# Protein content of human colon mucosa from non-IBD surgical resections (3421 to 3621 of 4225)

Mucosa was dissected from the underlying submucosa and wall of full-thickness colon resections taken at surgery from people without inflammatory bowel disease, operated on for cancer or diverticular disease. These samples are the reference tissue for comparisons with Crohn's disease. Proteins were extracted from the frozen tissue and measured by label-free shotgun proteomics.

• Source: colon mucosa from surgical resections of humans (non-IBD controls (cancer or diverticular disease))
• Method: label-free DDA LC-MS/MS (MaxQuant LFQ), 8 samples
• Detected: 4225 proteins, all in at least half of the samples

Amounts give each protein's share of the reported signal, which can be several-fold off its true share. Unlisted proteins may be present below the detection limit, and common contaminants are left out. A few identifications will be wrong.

| symbol | description | share (ppm) | detected in |
| --- | --- | --- | --- |
| DNMT1 | DNA (cytosine-5)-methyltransferase 1 | 8.5 | 8/8 |
| ARL8A | ADP-ribosylation factor-like protein 8A | 8.4 | 6/8 |
| TRIM47 | E3 ubiquitin-protein ligase TRIM47 | 8.4 | 8/8 |
| FILIP1L | Filamin A-interacting protein 1-like | 8.4 | 7/8 |
| COMMD3 | COMM domain-containing protein 3 | 8.4 | 8/8 |
| PRRC2A | Protein PRRC2A | 8.4 | 5/8 |
| PTGIS | Prostacyclin synthase | 8.4 | 8/8 |
| EIF4E2 | Eukaryotic translation initiation factor 4E type 2 | 8.4 | 7/8 |
| HDHD2 | Haloacid dehalogenase-like hydrolase domain-containing protein 2 | 8.4 | 7/8 |
| ENSP00000342300 |  | 8.3 | 8/8 |
| ENSP00000458149 |  | 8.3 | 7/8 |
| NELFB | Negative elongation factor B | 8.3 | 8/8 |
| DLGAP4 | Disks large-associated protein 4 | 8.3 | 7/8 |
| IGLV3-10 | Immunoglobulin lambda variable 3-10 | 8.3 | 6/8 |
| TCF25 | Ribosome quality control complex subunit TCF25 | 8.3 | 8/8 |
| LAMA5 | Laminin subunit alpha-5 | 8.3 | 7/8 |
| COL3A1 | Collagen alpha-1(III) chain | 8.3 | 6/8 |
| PLPP1 | Phospholipid phosphatase 1 | 8.3 | 8/8 |
| GCG | Pro-glucagon | 8.3 | 8/8 |
| SMARCC1 | SWI/SNF complex subunit SMARCC1 | 8.2 | 7/8 |
| PWP2 | Periodic tryptophan protein 2 homolog | 8.2 | 8/8 |
| TSPAN15 | Tetraspanin-15 | 8.2 | 7/8 |
| CAPN7 | Calpain-7 | 8.2 | 7/8 |
| BPNT2 | Golgi-resident adenosine 3',5'-bisphosphate 3'-phosphatase | 8.2 | 8/8 |
| HSPA13 | Heat shock 70 kDa protein 13 | 8.2 | 6/8 |
| TMEM41B | Transmembrane protein 41B | 8.2 | 5/8 |
| TBC1D2B | TBC1 domain family member 2B | 8.2 | 7/8 |
| MYO5C | Unconventional myosin-Vc | 8.2 | 4/8 |
| ZPR1 | Zinc finger protein ZPR1 | 8.2 | 8/8 |
| PRPF3 | U4/U6 small nuclear ribonucleoprotein Prp3 | 8.2 | 7/8 |
| NRAS | GTPase NRas | 8.2 | 8/8 |
| COQ8A | Atypical kinase COQ8A, mitochondrial | 8.2 | 8/8 |
| SIN3A | Paired amphipathic helix protein Sin3a | 8.2 | 8/8 |
| NHP2 | H/ACA ribonucleoprotein complex subunit 2 | 8.2 | 7/8 |
| GALK2 | N-acetylgalactosamine kinase | 8.1 | 8/8 |
| ENOSF1 | Mitochondrial enolase superfamily member 1 | 8.1 | 7/8 |
| DNAAF5 | Dynein axonemal assembly factor 5 | 8.1 | 8/8 |
| AARSD1 | Alanyl-tRNA editing protein Aarsd1 | 8.1 | 8/8 |
| ILKAP | Integrin-linked kinase-associated serine/threonine phosphatase 2C | 8.1 | 7/8 |
| ATE1 | Arginyl-tRNA--protein transferase 1 | 8 | 8/8 |
| LGALS2 | Galectin-2 | 8 | 6/8 |
| SETD7 | Histone-lysine N-methyltransferase SETD7 | 8 | 8/8 |
| DYSF | Dysferlin | 8 | 8/8 |
| CRACD | Capping protein-inhibiting regulator of actin dynamics | 8 | 7/8 |
| GOSR2 | Golgi SNAP receptor complex member 2 | 8 | 5/8 |
| VCPIP1 | Deubiquitinating protein VCPIP1 | 8 | 8/8 |
| SGCE | Epsilon-sarcoglycan | 7.9 | 7/8 |
| TBL3 | Transducin beta-like protein 3 | 7.9 | 7/8 |
| RABL6 | Rab-like protein 6 | 7.9 | 8/8 |
| PGGT1B | Geranylgeranyl transferase type-1 subunit beta | 7.9 | 6/8 |
| GATD1 | Glutamine amidotransferase-like class 1 domain-containing protein 1 | 7.9 | 8/8 |
| COMMD1 | COMM domain-containing protein 1 | 7.9 | 7/8 |
| COA6 | Cytochrome c oxidase assembly factor 6 homolog | 7.9 | 7/8 |
| SMC4 | Structural maintenance of chromosomes protein 4 | 7.9 | 7/8 |
| HIP1 | Huntingtin-interacting protein 1 | 7.9 | 8/8 |
| SEH1L | Nucleoporin SEH1 | 7.9 | 8/8 |
| CNPY3 | Protein canopy homolog 3 | 7.9 | 5/8 |
| TMEM87A | Transmembrane protein 87A | 7.9 | 7/8 |
| ENPP4 | Bis(5'-adenosyl)-triphosphatase ENPP4 | 7.8 | 6/8 |
| PIGN | GPI ethanolamine phosphate transferase 1 | 7.8 | 5/8 |
| CSTF3 | Cleavage stimulation factor subunit 3 | 7.8 | 8/8 |
| DENND10 | DENN domain-containing protein 10 | 7.8 | 6/8 |
| HSCB | Iron-sulfur cluster co-chaperone protein HscB | 7.8 | 8/8 |
| CHMP7 | Charged multivesicular body protein 7 | 7.8 | 5/8 |
| NAGLU | Alpha-N-acetylglucosaminidase | 7.8 | 8/8 |
| CDC42EP4 | Cdc42 effector protein 4 | 7.8 | 8/8 |
| CUL2 | Cullin-2 | 7.8 | 8/8 |
| SEC11A | Signal peptidase complex catalytic subunit SEC11A | 7.8 | 4/8 |
| RNF214 | RING finger protein 214 | 7.8 | 7/8 |
| TTC39A | Tetratricopeptide repeat protein 39A | 7.8 | 8/8 |
| ABCB7 | Iron-sulfur clusters transporter ABCB7, mitochondrial | 7.8 | 6/8 |
| ENSP00000460038 |  | 7.7 | 7/8 |
| DEF6 | Differentially expressed in FDCP 6 homolog | 7.7 | 4/8 |
| HEATR5B | HEAT repeat-containing protein 5B | 7.7 | 8/8 |
| PVR | Poliovirus receptor | 7.7 | 7/8 |
| RIC8A | Chaperone Ric-8A | 7.7 | 7/8 |
| RFC1 | Replication factor C subunit 1 | 7.7 | 5/8 |
| ARFGAP3 | ADP-ribosylation factor GTPase-activating protein 3 | 7.7 | 8/8 |
| TMBIM1 | Protein lifeguard 3 | 7.6 | 7/8 |
| SLC39A14 | Metal cation symporter ZIP14 | 7.6 | 5/8 |
| PXMP2 | Peroxisomal membrane protein 2 | 7.6 | 6/8 |
| CXADR | Coxsackievirus and adenovirus receptor | 7.6 | 8/8 |
| LPCAT4 | Lysophospholipid acyltransferase LPCAT4 | 7.6 | 7/8 |
| RCOR1/RCOR3 | REST corepressor 1 | 7.6 | 8/8 |
| ARHGAP25 | Rho GTPase-activating protein 25 | 7.6 | 6/8 |
| XDH | Xanthine dehydrogenase/oxidase | 7.6 | 7/8 |
| MALSU1 | Mitochondrial assembly of ribosomal large subunit protein 1 | 7.6 | 6/8 |
| BCAR1 | Breast cancer anti-estrogen resistance protein 1 | 7.6 | 8/8 |
| MVB12A | Multivesicular body subunit 12A | 7.6 | 8/8 |
| SH3PXD2B | SH3 and PX domain-containing protein 2B | 7.6 | 8/8 |
| MTPAP | Poly(A) RNA polymerase, mitochondrial | 7.6 | 8/8 |
| DYNLT3 | Dynein light chain Tctex-type 3 | 7.6 | 4/8 |
| SLFN5 | Schlafen family member 5 | 7.6 | 7/8 |
| PIP4P1 | Type 1 phosphatidylinositol 4,5-bisphosphate 4-phosphatase | 7.5 | 7/8 |
| RHOB | Rho-related GTP-binding protein RhoB | 7.5 | 7/8 |
| ENSP00000391402 |  | 7.5 | 5/8 |
| ABCF2 | ATP-binding cassette sub-family F member 2 | 7.5 | 7/8 |
| BIRC6 | Dual E2 ubiquitin-conjugating enzyme/E3 ubiquitin-protein ligase BIRC6 | 7.5 | 8/8 |
| CLPB | Mitochondrial disaggregase | 7.5 | 6/8 |
| SPINT2 | Kunitz-type protease inhibitor 2 | 7.5 | 6/8 |
| SCAF11 | Protein SCAF11 | 7.5 | 6/8 |
| SLC2A1 | Solute carrier family 2, facilitated glucose transporter member 1 | 7.5 | 7/8 |
| RNF170 | E3 ubiquitin-protein ligase RNF170 | 7.5 | 7/8 |
| PLPP3 | Phospholipid phosphatase 3 | 7.5 | 8/8 |
| PIGK | GPI-anchor transamidase | 7.4 | 8/8 |
| ARMC8 | Armadillo repeat-containing protein 8 | 7.4 | 8/8 |
| ASCC3 | Activating signal cointegrator 1 complex subunit 3 | 7.4 | 7/8 |
| RPS4Y1 | Small ribosomal subunit protein eS4, Y isoform 1 | 7.4 | 4/8 |
| PARP14 | Protein mono-ADP-ribosyltransferase PARP14 | 7.4 | 8/8 |
| SP3 | Transcription factor Sp3 | 7.4 | 6/8 |
| SASH3 | SAM and SH3 domain-containing protein 3 | 7.4 | 6/8 |
| MRTO4 | mRNA turnover protein 4 homolog | 7.4 | 8/8 |
| PRG3 | Proteoglycan 3 | 7.4 | 4/8 |
| ERBIN | Erbin | 7.3 | 7/8 |
| PECR | Peroxisomal trans-2-enoyl-CoA reductase | 7.3 | 6/8 |
| PI4KA | Phosphatidylinositol 4-kinase alpha | 7.3 | 8/8 |
| RNF20 | E3 ubiquitin-protein ligase BRE1A | 7.3 | 7/8 |
| MKI67 | Proliferation marker protein Ki-67 | 7.3 | 6/8 |
| AASDHPPT | L-aminoadipate-semialdehyde dehydrogenase-phosphopantetheinyl transferase | 7.3 | 7/8 |
| ABAT | 4-aminobutyrate aminotransferase, mitochondrial | 7.3 | 8/8 |
| APOBEC3C | DNA dC->dU-editing enzyme APOBEC-3C | 7.3 | 5/8 |
| BCHE | Cholinesterase | 7.3 | 8/8 |
| CDHR5 | Cadherin-related family member 5 | 7.2 | 8/8 |
| IKBKG | NF-kappa-B essential modulator | 7.2 | 6/8 |
| PDE3A | cGMP-inhibited 3',5'-cyclic phosphodiesterase 3A | 7.2 | 8/8 |
| TMPRSS2 | Transmembrane protease serine 2 | 7.2 | 6/8 |
| TRADD | Tumor necrosis factor receptor type 1-associated DEATH domain protein | 7.2 | 6/8 |
| UBAP2 | Ubiquitin-associated protein 2 | 7.1 | 7/8 |
| PLOD1 | Procollagen-lysine,2-oxoglutarate 5-dioxygenase 1 | 7.1 | 8/8 |
| MPZ | Myelin protein P0 | 7.1 | 6/8 |
| FDX1 | Adrenodoxin, mitochondrial | 7.1 | 6/8 |
| ARL2 | ADP-ribosylation factor-like protein 2 | 7.1 | 8/8 |
| RDH14 | Retinol dehydrogenase 14 | 7.1 | 8/8 |
| EXOSC10 | Exosome complex component 10 | 7.1 | 8/8 |
| COMMD5 | COMM domain-containing protein 5 | 7 | 6/8 |
| ENSP00000359685 |  | 7 | 7/8 |
| BOD1L1 | Biorientation of chromosomes in cell division protein 1-like 1 | 7 | 5/8 |
| FLYWCH2 | FLYWCH family member 2 | 7 | 6/8 |
| NRBP1 | Nuclear receptor-binding protein | 7 | 5/8 |
| GK | Glycerol kinase | 7 | 8/8 |
| P3H1 | Prolyl 3-hydroxylase 1 | 7 | 6/8 |
| ENSP00000357650 |  | 7 | 8/8 |
| FIP1L1 | Pre-mRNA 3'-end-processing factor FIP1 | 7 | 7/8 |
| OSBPL9 | Oxysterol-binding protein-related protein 9 | 6.9 | 8/8 |
| MRPS28 | Small ribosomal subunit protein bS1m | 6.9 | 6/8 |
| EXOSC7 | Exosome complex component RRP42 | 6.9 | 6/8 |
| ISCA2 | Iron-sulfur cluster assembly 2 homolog, mitochondrial | 6.9 | 7/8 |
| SNX17 | Sorting nexin-17 | 6.9 | 8/8 |
| DECR2 | Peroxisomal 2,4-dienoyl-CoA reductase [(3E)-enoyl-CoA-producing] | 6.9 | 7/8 |
| IGHV3-49 | Immunoglobulin heavy variable 3-49 | 6.9 | 6/8 |
| PCM1 | Pericentriolar material 1 protein | 6.9 | 5/8 |
| ZC3H18 | Zinc finger CCCH domain-containing protein 18 | 6.9 | 7/8 |
| IMPACT | Protein IMPACT | 6.9 | 7/8 |
| GNL3 | Guanine nucleotide-binding protein-like 3 | 6.8 | 6/8 |
| GRWD1 | Glutamate-rich WD repeat-containing protein 1 | 6.8 | 8/8 |
| EML3 | Echinoderm microtubule-associated protein-like 3 | 6.8 | 7/8 |
| RNASEH2C | Ribonuclease H2 subunit C | 6.8 | 6/8 |
| IRF6 | Interferon regulatory factor 6 | 6.8 | 8/8 |
| AMPD2 | AMP deaminase 2 | 6.8 | 7/8 |
| MTIF2 | Translation initiation factor IF-2, mitochondrial | 6.8 | 8/8 |
| COMMD6 | COMM domain-containing protein 6 | 6.8 | 8/8 |
| SHROOM3 | Protein Shroom3 | 6.8 | 5/8 |
| ADH6 | Alcohol dehydrogenase 6 | 6.7 | 7/8 |
| DRAP1 | Dr1-associated corepressor | 6.7 | 7/8 |
| RBM15 | RNA-binding protein 15 | 6.7 | 7/8 |
| AQR | RNA helicase aquarius | 6.7 | 6/8 |
| PNKP | Bifunctional polynucleotide phosphatase/kinase | 6.7 | 6/8 |
| PRKG1 | cGMP-dependent protein kinase 1 | 6.7 | 8/8 |
| GPKOW | G-patch domain and KOW motifs-containing protein | 6.7 | 8/8 |
| CA3 | Carbonic anhydrase 3 | 6.7 | 8/8 |
| ARGLU1 | Arginine and glutamate-rich protein 1 | 6.7 | 5/8 |
| IFI30 | Gamma-interferon-inducible lysosomal thiol reductase | 6.7 | 6/8 |
| PPP1R18 | Phostensin | 6.7 | 7/8 |
| MRPL9 | Large ribosomal subunit protein bL9m | 6.7 | 6/8 |
| GAS7 | Growth arrest-specific protein 7 | 6.7 | 6/8 |
| GSKIP | GSK3B-interacting protein | 6.6 | 5/8 |
| SNRPG | Small nuclear ribonucleoprotein G | 6.6 | 6/8 |
| DCTN6 | Dynactin subunit 6 | 6.6 | 6/8 |
| ZBTB7A | Zinc finger and BTB domain-containing protein 7A | 6.6 | 7/8 |
| SERPINB5 | Serpin B5 | 6.6 | 5/8 |
| EDC3 | Enhancer of mRNA-decapping protein 3 | 6.6 | 7/8 |
| BPGM | Bisphosphoglycerate mutase | 6.6 | 6/8 |
| SREK1 | Splicing regulatory glutamine/lysine-rich protein 1 | 6.6 | 8/8 |
| RRAGC/RRAGD | Ras-related GTP-binding protein C | 6.6 | 8/8 |
| PKN2 | Serine/threonine-protein kinase N2 | 6.5 | 6/8 |
| IRF4 | Interferon regulatory factor 4 | 6.5 | 6/8 |
| SMIM20 | Small integral membrane protein 20 | 6.5 | 7/8 |
| DOCK7 | Dedicator of cytokinesis protein 7 | 6.5 | 8/8 |
| ELAC2 | Zinc phosphodiesterase ELAC protein 2 | 6.5 | 6/8 |
| PAF1 | RNA polymerase II-associated factor 1 homolog | 6.5 | 7/8 |
| NRP1 | Neuropilin-1 | 6.5 | 6/8 |
| MAPK9 | Mitogen-activated protein kinase 9 | 6.5 | 5/8 |
| CGGBP1 | CGG triplet repeat-binding protein 1 | 6.5 | 5/8 |
| PLTP | Phospholipid transfer protein | 6.5 | 7/8 |
| WDR13 | WD repeat-containing protein 13 | 6.5 | 6/8 |
| TMEM70 | Transmembrane protein 70, mitochondrial | 6.5 | 7/8 |
| ENSP00000466238 |  | 6.5 | 4/8 |
| YBX2 | Y-box-binding protein 2 | 6.4 | 6/8 |
| TBCD | Tubulin-specific chaperone D | 6.4 | 8/8 |
| EXOSC4 | Exosome complex component RRP41 | 6.4 | 7/8 |
| NBEAL2 | Neurobeachin-like protein 2 | 6.4 | 7/8 |